**der (GTPase Der) in Staphylococcus aureus**

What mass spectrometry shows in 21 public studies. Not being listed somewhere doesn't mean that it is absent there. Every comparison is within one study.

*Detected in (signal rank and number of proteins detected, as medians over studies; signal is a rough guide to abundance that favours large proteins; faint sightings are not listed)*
cultured cells; rank 290 of 1300 (20 studies, middle half 230 to 350)

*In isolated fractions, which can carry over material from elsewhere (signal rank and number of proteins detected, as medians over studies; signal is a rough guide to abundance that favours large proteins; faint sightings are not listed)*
cultured cells, cell surface; rank 160 of 750 (1 study)
cultured cells, insoluble fraction; rank 150 of 600 (1 study)

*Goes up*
growth on bovine serum vs growth on BHI, in Staphylococcus aureus JE2 (MRSA) cultures grown on agar: 1.7× (n=5)
growth in milk vs growth on BHI, in Staphylococcus aureus JE2 (MRSA) cultures grown on agar: 2.8× (n=5)
growth in milk vs growth on bovine serum, in Staphylococcus aureus JE2 (MRSA) cultures grown on agar: 1.7× (n=5)

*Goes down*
6 µM L15 (5 h) vs DMSO, in Staphylococcus aureus USA300 Lac (JE2) cells: 1.8× (n=4)
16 h vs 3 h of growth, in secreted proteins from Staphylococcus aureus USA300 LAC cultures grown in TSB: quantified only in 3 h (n=4)

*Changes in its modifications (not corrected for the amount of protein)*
S190 phosphorylation (Q2FYG0): acidic pH 5.5 vs pH 7.4, wild type, in Staphylococcus aureus NCTC 8325 cells: 2.2× lower (n=4)
T209 phosphorylation (Q2FYG0): stp deletion vs wild type, both at pH 5.5, in Staphylococcus aureus NCTC 8325 cells: 5.1× higher (n=4)
T34 phosphorylation (Q2FYG0): acidic pH 5.5 vs pH 7.4, wild type, in Staphylococcus aureus NCTC 8325 cells: 3.3× lower (n=4)